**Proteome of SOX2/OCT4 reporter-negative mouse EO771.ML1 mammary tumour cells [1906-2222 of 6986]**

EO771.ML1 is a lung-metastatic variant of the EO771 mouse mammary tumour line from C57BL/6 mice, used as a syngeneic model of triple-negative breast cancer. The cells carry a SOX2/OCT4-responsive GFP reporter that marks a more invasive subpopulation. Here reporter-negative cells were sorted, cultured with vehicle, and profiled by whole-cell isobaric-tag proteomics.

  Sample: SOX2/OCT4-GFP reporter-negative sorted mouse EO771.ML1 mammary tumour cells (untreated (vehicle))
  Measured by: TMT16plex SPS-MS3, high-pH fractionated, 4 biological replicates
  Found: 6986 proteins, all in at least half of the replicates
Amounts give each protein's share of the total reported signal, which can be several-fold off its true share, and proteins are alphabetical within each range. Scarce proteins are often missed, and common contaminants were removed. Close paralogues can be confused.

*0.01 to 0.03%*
Gene	Protein name
Aaas	WD_REPEATS_REGION domain-containing protein
Abl2	Tyrosine-protein kinase
Aftph	Aftiphilin
Agps	Alkylglycerone-phosphate synthase
Ak4	Adenylate kinase 4, mitochondrial
Akap10	A-kinase anchor protein 10, mitochondrial
Ano1	Anoctamin-1
Anp32a	Acidic leucine-rich nuclear phosphoprotein 32 family member A
Anxa3	Annexin A3
Anxa6	Annexin
Apip	Methylthioribulose-1-phosphate dehydratase
Arf6	ADP-ribosylation factor 6
Arhgap21	Rho GTPase-activating protein 21
Arhgef1	Rho guanine nucleotide exchange factor 1
Arhgef12	Rho guanine nucleotide exchange factor 12
Arhgef18	Rho guanine nucleotide exchange factor 18
Arih1	E3 ubiquitin-protein ligase ARIH1
Arl3	Uncharacterized protein
Arpc5	Actin-related protein 2/3 complex subunit 5
Arpin	Arpin
Arrb2	Arrestin, beta 2
Asah1	Acid ceramidase
Atad1	Outer mitochondrial transmembrane helix translocase
Atad2	ATPase family AAA domain-containing protein 2
Atp11b	Phospholipid-transporting ATPase IF
Atp5k	ATP synthase, H+ transporting, mitochondrial F1F0 complex, subunit e
Atp5pd	ATP synthase peripheral stalk subunit d, mitochondrial
Atp6v0d1	V-type proton ATPase subunit d 1
Atrn	Attractin
Axl	Tyrosine-protein kinase receptor UFO
Azi1	5-azacytidine induced gene 1
Bbx	HMG box transcription factor BBX
BC005624	Splicing factor C9orf78 homolog
Bcat2	Branched-chain-amino-acid aminotransferase
Bcr	Breakpoint cluster region protein
C130039O16Rik	ELM2 and Myb/SANT-like domain-containing 1
Calcoco1	Calcium-binding and coiled-coil domain-containing protein 1
Camsap1	Calmodulin-regulated spectrin-associated protein 1
Camsap2	Camsap1l1 protein
Capns1	Calpain small subunit 1
Cbx5	Chromobox protein homolog 5
Cc2d1b	Coiled-coil and C2 domain-containing protein 1B
Ccdc47	PAT complex subunit CCDC47
Cdca2	Cell division cycle-associated protein 2
Cdk2	Cyclin-dependent kinase 2, isoform CRA_b
Cdk4	Cyclin-dependent kinase 4
Cdk5rap3	CDK5 regulatory subunit-associated protein 3
Cep192	Centrosomal protein 192
Chaf1b	Chromatin assembly factor 1 subunit B
Chd2	Chromodomain-helicase-DNA-binding protein 2
Chd7	Chromodomain-helicase-DNA-binding protein 7
Chmp3	Charged multivesicular body protein 3
Chuk	Protein kinase domain-containing protein
Clpp	ATP-dependent Clp protease proteolytic subunit
Cmpk2	UMP-CMP kinase 2, mitochondrial
Cnot2	NOT2_3_5 domain-containing protein
Cnot3	CCR4-NOT transcription complex subunit 3
Cog1	Uncharacterized protein
Cog2	Uncharacterized protein
Cog7	Conserved oligomeric Golgi complex subunit 7
Copg2	Coatomer subunit gamma-2
Cops2	COP9 signalosome complex subunit 2
Cpd	Carboxypeptidase D
Cpne3	Copine-3
Cpsf7	Cleavage and polyadenylation specificity factor subunit 7
Creld2	Protein disulfide isomerase Creld2
Cryz	Quinone oxidoreductase
Csnk2a2	Protein kinase domain-containing protein
Ctc1	CST complex subunit CTC1
Cwc22	Pre-mRNA-splicing factor CWC22 homolog
Cwf19l1	CWF19-like protein 1
Cyc1	Cytochrome c1, heme protein, mitochondrial
Cyp20a1	Cytochrome P450 20A1
Dbnl	Drebrin-like protein
Dcun1d1	DCN1-like protein
Ddx49	Probable ATP-dependent RNA helicase DDX49
Dhfr	Dihydrofolate reductase
Dip2b	Disco-interacting protein 2 homolog B
Dmxl1	DmX-like protein 1
Dnaaf5	Dynein axonemal assembly factor 5
Dnajc10	DnaJ homolog subfamily C member 10
Dnajc11	DnaJ homolog subfamily C member 11
Dtymk	Thymidylate kinase
Edc3	Enhancer of mRNA-decapping protein 3
Ehd2	EH domain-containing protein 2
Ehmt1	Histone-lysine N-methyltransferase EHMT1
Eif3k	Eukaryotic translation initiation factor 3 subunit K
Eif3m	Eukaryotic translation initiation factor 3 subunit M
Elp2	Elongator complex protein 2
Ephx1	Epoxide hydrolase
Ercc3	General transcription and DNA repair factor IIH helicase/translocase subunit XPB
Ergic3	Endoplasmic reticulum-Golgi intermediate compartment protein 3
Erp29	Endoplasmic reticulum resident protein 29
Esyt1	Extended synaptotagmin-1
Etfdh	Electron transfer flavoprotein-ubiquinone oxidoreductase, mitochondrial
Exoc2	Exocyst complex component 2
Faf2	FAS-associated factor 2
Fam40a	Striatin-interacting protein 1
Far1	Fatty acyl-CoA reductase 1
Fcho2	F-BAR domain only protein 2
Fip1l1	Pre-mRNA 3'-end-processing factor FIP1
Fkbp9	Peptidyl-prolyl cis-trans isomerase FKBP9
Flot2	Flotillin-2
Fmnl2	Formin-like protein 2
Fmr1	Fragile X mental retardation syndrome 1 homolog
Fnbp4	Formin-binding protein 4
Focad	Focadhesin
Frg1	FSHD Region Gene 1 protein
Galnt2	Polypeptide N-acetylgalactosaminyltransferase 2
Gatm	Glycine amidinotransferase, mitochondrial
Gclc	Glutamate--cysteine ligase catalytic subunit
Gga1	ADP-ribosylation factor-binding protein GGA1
Gja1	Gap junction protein
Glyr1	Putative oxidoreductase GLYR1
Gm20431	Predicted gene 20431
Gm7324	Predicted gene 7324
Golim4	Golgi integral membrane protein 4
Gpt2	Alanine aminotransferase 2
Gtf2b	General transcription factor IIB
Gtf2h1	General transcription factor IIH subunit 1
Gtse1	G two S phase expressed protein 1, isoform CRA_a
H4c1	Histone H4
Heatr6	HEAT repeat-containing protein 6
Hibadh	3-hydroxyisobutyrate dehydrogenase, mitochondrial
Hibch	3-hydroxyisobutyryl-CoA hydrolase, mitochondrial
Hirip3	HIRA-interacting protein 3
Hist1h3d	Histone H3
Hmox1	Heme oxygenase
Hnrnph2	Heterogeneous nuclear ribonucleoprotein H2
Hnrnpr	Heterogeneous nuclear ribonucleoprotein R
Hsd17b12	Very-long-chain 3-oxoacyl-CoA reductase
Hspa13	Heat shock 70 kDa protein 13
Htt	Huntingtin
Igbp1	Immunoglobulin-binding protein 1
Impact	Protein IMPACT
Inpp1	Inositol polyphosphate 1-phosphatase
Ints4	Integrator complex subunit 4
Ints7	Integrator complex subunit 7
Ints8	Integrator complex subunit 8
Ipo8	Importin-8
Kdm2a	Lysine-specific demethylase 2A
Khdrbs1	KH domain-containing, RNA-binding, signal transduction-associated protein 1
Kif14	Kinesin-like protein KIF14
Kif1b	Kinesin-like protein KIF1B
Kif22	Kinesin-like protein KIF22
Kif2a	Kinesin-like protein KIF2A
Kif3a	Kinesin-like protein KIF3A
Kifc5b	Kinesin-like protein
Kpna4	IBB domain-containing protein
Limd1	LIM domain-containing protein 1
Lpp	Lipoma-preferred partner homolog
Lrrc8d	Pannexin_like domain-containing protein
Magi1	Membrane-associated guanylate kinase, WW and PDZ domain-containing protein 1
Mak16	Protein MAK16 homolog
Man1b1	Endoplasmic reticulum mannosyl-oligosaccharide 1,2-alpha-mannosidase
Manf	Armet protein
Map2k3	Protein kinase domain-containing protein
Map3k4	MEK4b
Mavs	Mitochondrial antiviral-signaling protein
Mcmbp	Mini-chromosome maintenance complex-binding protein
Mcu	Calcium uniporter protein, mitochondrial
Med12	Mediator of RNA polymerase II transcription subunit 12
Med17	Mediator of RNA polymerase II transcription subunit 17
Mfn1	Mitofusin-1
Mtss1	MKIAA0429 protein
Myl6	MCG140959, isoform CRA_a
Myo6	Unconventional myosin-VI
Naa16	N-alpha-acetyltransferase 16, NatA auxiliary subunit
Ndc80	Kinetochore protein NDC80 homolog
Ndufs2	NADH dehydrogenase [ubiquinone] iron-sulfur protein 2, mitochondrial
Ndufv1	NADH dehydrogenase [ubiquinone] flavoprotein 1, mitochondrial
Nedd1	Protein NEDD1
Nelfa	HDAg domain-containing protein
Nelfb	Negative elongation factor B
Nelfe	Negative elongation factor E
Nfs1	Nitrogen fixation gene 1 (S. cerevisiae)
Nid1	Nidogen-1
Nip7	60S ribosome subunit biogenesis protein NIP7 homolog
Nop9	Nucleolar protein 9
Notch2	Neurogenic locus notch homolog protein 2
Nr3c1	Glucocorticoid receptor
Nsrp1	Nuclear speckle splicing regulatory protein 1
Nusap1	Nucleolar and spindle-associated protein 1
Ogfod1	Prolyl 3-hydroxylase OGFOD1
Orc4	Origin recognition complex subunit 4
P4ha2	Procollagen-proline, 2-oxoglutarate 4-dioxygenase (Proline 4-hydroxylase), alpha II polypeptide, isoform CRA_f
Parg	Poly (ADP-ribose) glycohydrolase, isoform CRA_c
Parn	Poly(A)-specific ribonuclease PARN
Parp10	Protein mono-ADP-ribosyltransferase PARP10
Parvb	Beta-parvin
Pawr	PRKC apoptosis WT1 regulator protein
Pbk	Lymphokine-activated killer T-cell-originated protein kinase
Pccb	Pccb protein
Pcyox1	Prenylcysteine oxidase 1
Pde12	2',5'-phosphodiesterase 12
Pi4k2b	Phosphatidylinositol 4-kinase type 2-beta
Pik3r2	Phosphatidylinositol 3-kinase regulatory subunit beta
Pip4p1	Type 1 phosphatidylinositol 4,5-bisphosphate 4-phosphatase
Plcg1	1-phosphatidylinositol 4,5-bisphosphate phosphodiesterase gamma
Plk1	Serine/threonine-protein kinase PLK
Plxna1	Plexin-A1
Poglut2	Protein O-glucosyltransferase 2
Polr3b	DNA-directed RNA polymerase III subunit RPC2
Pom121	Nuclear pore membrane protein 121
Ppan	Suppressor of SWI4 1 homolog
Ppp1r18	Phostensin
Pqbp1	Polyglutamine-binding protein 1
Preb	Guanine nucleotide-exchange factor SEC12
Prim1	DNA primase
Prkaa1	Non-specific serine/threonine protein kinase
Prkacb	cAMP-dependent protein kinase catalytic subunit beta
Prosc	Pyridoxal phosphate homeostasis protein
Prpf3	U4/U6 small nuclear ribonucleoprotein Prp3
Psmb5	Proteasome subunit beta type-5
Psmd8	26S proteasome non-ATPase regulatory subunit 8
Pspc1	Paraspeckle component 1
Ptgr1	Prostaglandin reductase 1
Ptpn11	Tyrosine-protein phosphatase non-receptor type 11
Ptpn12	Tyrosine-protein phosphatase non-receptor type 12
Pum2	Pumilio homolog 2
Pus7l	Pseudouridylate synthase PUS7L
Qki	KH domain-containing RNA-binding protein QKI
Rab11fip5	MKIAA0857 protein
Rab14	Ras-related protein Rab-14
Raf1	RAF proto-oncogene serine/threonine-protein kinase
Rbbp5	Retinoblastoma-binding protein 5
Rbm33	RNA-binding protein 33
Rbm6	MKIAA4015 protein
Rbms1	RNA-binding motif, single-stranded-interacting protein 1
Rheb	GTP-binding protein Rheb
Riox2	Ribosomal oxygenase 2
Rnaseh2b	Ribonuclease H2 subunit B
Rpl15	Ribosomal protein L15
Rpl29	Large ribosomal subunit protein eL29
Rpl37a	Rpl37a protein
Rpl7l1	Large ribosomal subunit protein uL30-like 1
Rprd2	Regulation of nuclear pre-mRNA domain-containing protein 2
Rps8	Small ribosomal subunit protein eS8
Rrp1	Ribosomal RNA processing protein 1 homolog A
Rsbn1	Lysine-specific demethylase 9
Rsbn1l	MCG120108, isoform CRA_a
Saal1	Synoviocyte proliferation-associated in collagen-induced arthritis 1
Scp2	Sterol carrier protein 2
Sdad1	Protein SDA1
Sde2	Splicing regulator SDE2
Sdf4	45 kDa calcium-binding protein
Sec22b	Vesicle-trafficking protein SEC22b
Senp1	Sentrin-specific protease 1
Serpinb9	Leukocyte elastase inhibitor
Serpinb9b	Serine (Or cysteine) peptidase inhibitor, clade B, member 9b
Setd2	Histone-lysine N-methyltransferase SETD2
Sf3a2	Sf3a2 protein
Sfswap	Splicing factor, suppressor of white-apricot homolog
Sh3pxd2a	SH3 and PX domain-containing protein 2A
Shc1	SHC-transforming protein 1
Sipa1l1	Signal-induced proliferation-associated 1-like protein 1
Skic8	Superkiller complex protein 8
Slc16a1	MFS domain-containing protein
Slc7a1	AA_permease_C domain-containing protein
Slirp	RIKEN cDNA 1810035L17, isoform CRA_a
Spats2	Spermatogenesis-associated serine-rich protein 2
Specc1l	Cytospin-A
Srsf6	Serine/arginine-rich splicing factor 6
Ssr1	Uncharacterized protein
Stat6	Signal transducer and transcription activator 6
Steap3	Metalloreductase STEAP3
Stxbp3	Syntaxin-binding protein 3
Sub1	Activated RNA polymerase II transcriptional coactivator p15
Sun1	SUN domain-containing protein 1
Sun2	SUN domain-containing protein 2
Tbc1d5	TBC1 domain family member 5
Tbca	Tubulin-specific chaperone A
Tbk1	TANK-binding kinase 1
Tbl2	Transducin beta-like protein 2
Tcf20	Transcription factor 20
Tex264	Testis-expressed protein 264 homolog
Tfam	Transcription factor A, mitochondrial
Thumpd3	tRNA (guanine(6)-N(2))-methyltransferase THUMP3
Tma16	Translation machinery-associated protein 16
Tmed9	GOLD domain-containing protein
Tnrc6b	Trinucleotide repeat-containing gene 6B protein
Tns2	Tensin-2
Tor1aip2	Torsin-1A-interacting protein 2
Trappc12	Trafficking protein particle complex subunit 12
Trim56	E3 ubiquitin-protein ligase TRIM56
Triobp	TRIO and F-actin-binding protein
Trove2	TROVE domain family, member 2
Tsc2	Tuberin
Tsn	Translin
Tut1	Speckle targeted PIP5K1A-regulated poly(A) polymerase
Tut4	Terminal uridylyltransferase 4
Tut7	Terminal uridylyltransferase 7
Ube2j1	Ubiquitin-conjugating enzyme E2 J1
Ube2s	Ubiquitin-conjugating enzyme E2 S
Ubqln2	Ubiquilin-2
Ubxn4	UBX domain containing 2, isoform CRA_a
Usp34	Ubiquitin carboxyl-terminal hydrolase 34
Usp48	Ubiquitin carboxyl-terminal hydrolase 48
Vps11	Vacuolar protein sorting-associated protein 11 homolog
Vps39	MKIAA0770 protein
Vps41	Vacuolar protein sorting-associated protein 41 homolog
Vps4b	Vacuolar protein sorting 4b (Yeast)
Vta1	Vacuolar protein sorting-associated protein VTA1 homolog
Wasf2	Actin-binding protein WASF2
Wasl	Actin nucleation-promoting factor WASL
Wbp11	Uncharacterized protein
Wbp2	WW domain-binding protein 2
Wdr5	WD repeat-containing protein 5
Wdr70	WD repeat-containing protein 70
Wdr81	WD repeat-containing protein 81
Wiz	Protein Wiz
Yy1	Transcriptional repressor protein YY1
Zcchc2	Zinc finger CCHC domain-containing protein 2
Zcchc8	Zinc finger CCHC domain-containing protein 8
Zhx3	Zinc fingers and homeoboxes 3
Zmym4	Zinc finger MYM-type protein 4
Zwint	Outer kinetochore KNL1 complex subunit ZWINT